Title: Os06g0163200 protein (Os06g0163200) in Oryza sativa

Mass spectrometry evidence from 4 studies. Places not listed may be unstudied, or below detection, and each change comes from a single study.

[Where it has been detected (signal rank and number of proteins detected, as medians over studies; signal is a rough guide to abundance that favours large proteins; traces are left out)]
  leaf [#1700 of 7500 (3 studies, 1200 to 4400)]
  shoot (Oryza sativa with Rhizoctonia solani) [#2400 of 4300 (1 study)]
  seed [#3000 of 6000 (1 study)]
  shoot [#2600 of 4300 (1 study)]